**Zea mays Putative ATPase, V1 complex, subunit B protein isoform 1 (ZEAMMB73_Zm00001d036961)**

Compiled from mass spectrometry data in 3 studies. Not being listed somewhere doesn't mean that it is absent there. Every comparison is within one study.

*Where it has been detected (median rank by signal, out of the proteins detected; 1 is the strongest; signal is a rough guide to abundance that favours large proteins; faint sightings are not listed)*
• callus: #580 of 1400 (1 study)
• embryo: #700 of 1700 (1 study)
• root: #1900 of 3700 (2 studies, 240 to 3500)